Title: Endod1 (Endonuclease domain-containing 1 protein) in Mus musculus [Q8C522] (entries 1 to 158 of 316)

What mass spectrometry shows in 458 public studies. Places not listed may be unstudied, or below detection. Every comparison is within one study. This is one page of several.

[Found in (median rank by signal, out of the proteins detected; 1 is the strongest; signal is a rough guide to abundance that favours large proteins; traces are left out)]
• thoracic aorta — no. 420 of 7900 (1 study)
• superior mesenteric artery — no. 280 of 2400 (1 study)
• dorsal root ganglion — no. 560 of 7900 (3 studies, 350 to 580)
• sciatic nerve — no. 480 of 5500 (6 studies, 390 to 1200)
• aortic root — no. 340 of 2400 (1 study)
• glomerular endothelial cells — no. 540 of 4000 (1 study)
• kidney glomerulus — no. 810 of 8800 (1 study)
• middle cerebral artery — no. 300 of 1100 (1 study)
• ventral tegmental area — no. 530 of 3200 (1 study)
• corpus callosum — no. 670 of 5100 (2 studies, 590 to 740)
• astrocytes — no. 770 of 6800 (2 studies, 660 to 880)
• midbrain — no. 710 of 5100 (1 study)
• intestinal epithelial cells — no. 880 of 7300 (1 study)
• nucleus pulposus — no. 750 of 4300 (1 study)
• brainstem — no. 810 of 5000 (2 studies, 620 to 1000)
• aorta — no. 620 of 2800 (6 studies, 400 to 1400)
• brain endothelial cells — no. 660 of 3100 (7 studies, 340 to 1000)
• small mesenteric artery — no. 390 of 1100 (1 study)
• cerebral microvessels — no. 570 of 2300 (1 study)
• spinal cord — no. 700 of 3300 (6 studies, 430 to 860)
• nucleus accumbens — no. 730 of 3400 (2 studies, 700 to 750)
• cecal submucosal edema — no. 590 of 2100 (1 study)
• aortic arch — no. 580 of 1900 (2 studies, 580 to 590)
• ventral mesencephalon — no. 520 of 1500 (1 study)
• hypothalamus — no. 900 of 3900 (9 studies, middle half 710 to 1000)
• medial forebrain bundle — no. 560 of 1500 (1 study)
• frontal cortex — no. 980 of 4200 (1 study)
• proximal colon — no. 1200 of 5900 (1 study)
• gonadal white adipocytes — no. 1300 of 7600 (1 study)
• cortical thymic epithelial cells — no. 830 of 2900 (1 study)
• bEnd.3 cells — no. 1100 of 5300 (2 studies, 910 to 1400)
• cerebellum — no. 940 of 3600 (9 studies, middle half 870 to 1700)
• circle of Willis — no. 1000 of 4000 (1 study)
• olfactory bulb — no. 930 of 3200 (2 studies, 520 to 1300)
• colon (Mus musculus with Citrobacter rodentium) — no. 1100 of 4700 (1 study)
• lung endothelial cells — no. 490 of 900 (1 study)
• colon epithelial cells — no. 1100 of 4700 (5 studies, 720 to 1800)
• distal colon — no. 1300 of 6000 (1 study)
• colon epithelium (Mus musculus with Citrobacter rodentium) — no. 1300 of 6300 (1 study)
• MIN6 cells — no. 1500 of 8300 (1 study)
• intestinal crypts — no. 1000 of 3800 (2 studies, 820 to 1300)
• hippocampal neurons — no. 1500 of 7300 (2 studies, 1300 to 1600)
• striatum — no. 1200 of 4700 (9 studies, middle half 990 to 1400)
• thalamus — no. 1300 of 5200 (2 studies, 620 to 2000)
• cerebral cortex — no. 1300 of 4800 (14 studies, middle half 910 to 1600)
• cultured microglia — no. 1500 of 7000 (1 study)
• brain — no. 1300 of 5200 (42 studies, middle half 990 to 2000)
• cortical astrocytes — no. 1500 of 6500 (1 study)
• hippocampus — no. 1200 of 4200 (42 studies, middle half 1100 to 1600)
• saliva — no. 990 of 2700 (1 study)
• caudate putamen — no. 730 of 1500 (1 study)
• trachea — no. 690 of 1300 (1 study)
• mesangial cells — no. 1200 of 3500 (1 study)
• skin — no. 1400 of 5400 (2 studies, 1100 to 1800)
• gonadal white adipose tissue — no. 640 of 1000 (1 study)
• microglia — no. 1500 of 6100 (8 studies, middle half 1300 to 2100)
• pulmonary artery smooth muscle cells — no. 930 of 2200 (1 study)
• Purkinje cells — no. 1000 of 2600 (1 study)
• lung — no. 1500 of 5800 (17 studies, middle half 1200 to 1900)
• medial prefrontal cortex — no. 980 of 2400 (1 study)
• C2C12 myotubes — no. 1500 of 5300 (2 studies, 850 to 2100)
• T-cell blasts — no. 1300 of 4100 (1 study)
• cerebrospinal fluid — no. 910 of 1900 (3 studies, 830 to 1100)
• stomach — no. 1800 of 7700 (3 studies, 1600 to 2400)
• podocytes — no. 1600 of 5500 (2 studies, 950 to 2200)
• pancreatic islets — no. 1600 of 5900 (5 studies, 890 to 2500)
• Hoxb8-derived macrophages — no. 1500 of 5100 (2 studies, 990 to 2100)
• LM3 cells — no. 1700 of 5800 (1 study)
• glomeruli — no. 2200 of 9700 (1 study)
• ileum — no. 1800 of 6100 (1 study)
• cortical GFP-negative cells — no. 1400 of 3900 (2 studies, 1300 to 1500)
• hematopoietic progenitor cells — no. 1800 of 6600 (1 study)
• dentate gyrus — no. 1400 of 3800 (2 studies, 1300 to 1500)
• cortex — no. 1500 of 4200 (3 studies, 1200 to 1600)
• blood myeloid cells — no. 1800 of 6000 (1 study)
• hepatoma cells — no. 2200 of 8600 (1 study)
• peripheral nerve — no. 1300 of 2900 (1 study)
• glomerulus — no. 1700 of 5100 (4 studies, 510 to 2600)
• spleen — no. 2000 of 7000 (10 studies, middle half 1800 to 2400)
• small cell lung cancer cells — no. 1800 of 5700 (1 study)
• pericytes — no. 1700 of 5000 (1 study)
• thymus — no. 2200 of 7900 (2 studies, 2100 to 2300)
• prefrontal cortex — no. 1800 of 5600 (4 studies, 1800 to 2600)
• colon enterocytes — no. 960 of 1500 (1 study)
• intestine — no. 2200 of 7800 (2 studies, 2100 to 2300)
• spinal cord macrophages — no. 2300 of 8400 (1 study)
• paw skin — no. 2100 of 6900 (2 studies, 2000 to 2200)
• forebrain excitatory neurons — no. 1700 of 4700 (1 study)
• cecum — no. 1700 of 4200 (1 study)
• tendon — no. 1200 of 2300 (1 study)
• adipose tissue — no. 2100 of 6500 (1 study)
• bone marrow-derived macrophages — no. 2100 of 6200 (7 studies, 1400 to 4700)
• CD8+ T cells — no. 2200 of 6700 (6 studies, 1500 to 4200)
• liver-recruited macrophages — no. 1800 of 4600 (1 study)
• colon — no. 1600 of 3400 (9 studies, middle half 1500 to 1700)
• colon absorptive progenitor cells — no. 1100 of 1600 (1 study)
• natural killer cells — no. 1900 of 4600 (2 studies, 890 to 2800)
• primary neurons — no. 2700 of 9200 (1 study)
• Hoxb8 progenitor cells — no. 1900 of 4800 (1 study)
• tenocytes — no. 2200 of 6200 (1 study)
• cultured hippocampal neurons — no. 1900 of 4400 (1 study)
• epididymal white adipose tissue — no. 2200 of 6200 (3 studies, 2100 to 2600)
• retina — no. 2000 of 4800 (7 studies, 1100 to 2100)
• cytotoxic T cells — no. 2400 of 6600 (5 studies, 1700 to 3100)
• neural retina — no. 2300 of 6200 (2 studies, 1900 to 2700)
• reticulocytes — no. 1300 of 2000 (1 study)
• hippocampal CA pyramidal cell layer — no. 1800 of 3800 (1 study)
• mast cells — no. 2400 of 6600 (1 study)
• motor cortex — no. 1400 of 2100 (1 study)
• forebrain — no. 2100 of 4700 (2 studies, 1000 to 3100)
• γδT17 cells — no. 2300 of 6100 (1 study)
• alveolar type 2 cells — no. 1900 of 3700 (1 study)
• muscle — no. 1800 of 3500 (1 study)
• jejunum — no. 2200 of 5400 (3 studies, 2000 to 2300)
• large intestine — no. 2600 of 7300 (1 study)
• cortico-hippocampal neurons — no. 1900 of 3800 (1 study)
• bone marrow inflammatory monocytes — no. 2600 of 6700 (1 study)
• lineage-negative bone marrow cells — no. 2100 of 4000 (1 study)
• muscle stem cells — no. 2500 of 5900 (2 studies, 2200 to 2900)
• bone marrow — no. 2900 of 7600 (2 studies, 2400 to 3400)
• T cells — no. 2600 of 5700 (2 studies, 2400 to 2800)
• Ba/F3 cells — no. 2600 of 5700 (1 study)
• prostate — no. 1900 of 3100 (2 studies, 1800 to 2000)
• induced regulatory T cells — no. 2100 of 3800 (1 study)
• calvaria — no. 2300 of 4600 (1 study)
• right atrium — no. 2600 of 5500 (2 studies, 2000 to 3200)
• small intestine epithelium — no. 2300 of 4200 (2 studies, 1800 to 2700)
• heart — no. 2500 of 5200 (10 studies, middle half 2200 to 2800)
• mixed forebrain culture — no. 2000 of 3300 (1 study)
• forearm bone — no. 2800 of 6400 (1 study)
• inhibitory forebrain neurons — no. 2200 of 3800 (1 study)
• MutuDC cells — no. 2800 of 6400 (1 study)
• macrophages — no. 2600 of 5500 (2 studies, 1700 to 3600)
• left atrium — no. 2600 of 5300 (2 studies, 2100 to 3100)
• kidney — no. 2800 of 6000 (15 studies, middle half 2400 to 3200)
• cortical cultures — no. 2300 of 4200 (1 study)
• marginal zone B cells — no. 2500 of 4900 (1 study)
• splenic marginal zone B cells — no. 2500 of 4900 (1 study)
• cortical cultures (Mus musculus with Human alphaherpesvirus 1) — no. 2300 of 4100 (1 study)
• gonadal adipose tissue — no. 2900 of 6400 (1 study)
• visceral adipose tissue — no. 3400 of 8700 (1 study)
• primary myoblasts — no. 2800 of 6000 (1 study)
• subcutaneous white adipose tissue — no. 2900 of 6100 (3 studies, 1900 to 3200)
• cardiomyocytes — no. 2800 of 5800 (2 studies, 1800 to 3800)
• femur — no. 2900 of 6200 (1 study)
• GT1-7 cells — no. 2300 of 3700 (1 study)
• ovary — no. 3100 of 6900 (2 studies, 1600 to 4600)
• intestinal organoids — no. 2700 of 5300 (2 studies, 2100 to 3400)
• small intestine — no. 2900 of 6000 (2 studies, 2500 to 3300)
• sperm — no. 2500 of 4600 (2 studies, 1800 to 3300)
• AML cells — no. 2800 of 5600 (1 study)
• embryonic fibroblasts — no. 3100 of 6700 (9 studies, middle half 2500 to 3700)
• AML12 cells — no. 2900 of 5800 (2 studies, 1900 to 3900)
• hippocampal graft (Homo sapiens with Mus musculus) — no. 3300 of 7600 (1 study)
• cortical neurons — no. 3000 of 6000 (5 studies, 1800 to 4300)
• kidney tubules — no. 3000 of 6100 (2 studies, 2900 to 3100)
• C2C12 cells — no. 3300 of 7200 (1 study)
• splenic red pulp macrophages — no. 3100 of 6400 (1 study)